Acid-extracted nuclear proteins of human H9 embryonic stem cells at passage 6 of naive conversion versus primed cells

Primed H9 human embryonic stem cells were switched to enhanced naive human stem cell medium to drive conversion toward naive pluripotency. This medium combines inhibitors of MEK, GSK3, p38, JNK, PKC and Wnt signalling with LIF and activin A. Here cells after six passages in this medium are compared with the starting primed cells, using acid-extracted histones and other basic nuclear proteins measured by label-free mass spectrometry.

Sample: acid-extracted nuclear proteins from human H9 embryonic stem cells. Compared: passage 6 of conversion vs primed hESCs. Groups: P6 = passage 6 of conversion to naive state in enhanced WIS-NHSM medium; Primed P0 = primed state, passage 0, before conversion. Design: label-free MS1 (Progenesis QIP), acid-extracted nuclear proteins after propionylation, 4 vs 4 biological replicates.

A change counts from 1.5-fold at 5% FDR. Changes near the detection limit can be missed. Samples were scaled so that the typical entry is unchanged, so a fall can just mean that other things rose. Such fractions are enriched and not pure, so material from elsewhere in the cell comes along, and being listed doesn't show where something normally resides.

Of 113 proteins tested, 5 were higher and 8 lower in “P6” than in “Primed P0”.

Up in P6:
VIM/DES (Vimentin): 35×, 4/4 agree; RPS27A/UBA52 (Ubiquitin-ribosomal protein eS31 fusion protein): 2.5×, 4/4 agree; RPL34 (Large ribosomal subunit protein eL34): 2.1×, 4/4 agree; RPS24 (Small ribosomal subunit protein eS24): 1.7×, 4/4 agree; RPL26L1 (Ribosomal protein uL24-like): 1.6×, 4/4 agree.

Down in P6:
EIF5B (Eukaryotic translation initiation factor 5B): 7.2×, 4/4 agree; HMGA2 (High mobility group protein HMGI-C): 4.2×, 4/4 agree; NUCKS1 (Nuclear ubiquitous casein and cyclin-dependent kinase substrate 1): 3.6×, 4/4 agree; H1-10 (Histone H1.10): 3×, 4/4 agree; MACROH2A1 (Core histone macro-H2A.1): 3×, 4/4 agree; PSIP1 (PC4 and SFRS1-interacting protein): 2.9×, 4/4 agree; CBX5 (Chromobox protein homolog 5): 2.3×, 4/4 agree; H3C1/H3-4/H3-5 (Histone H3.1): 1.7×, 4/4 agree.

By this intermediate stage, HMGA2, NUCKS1, histone H1.10, macroH2A.1 and HP1α (CBX5) are already lower, and several ribosomal proteins are higher. Vimentin shows a strong rise from a low level in primed cells. Translation initiation factor EIF5B is reduced at this passage. The four replicates per state are parallel cultures of the single H9 cell line.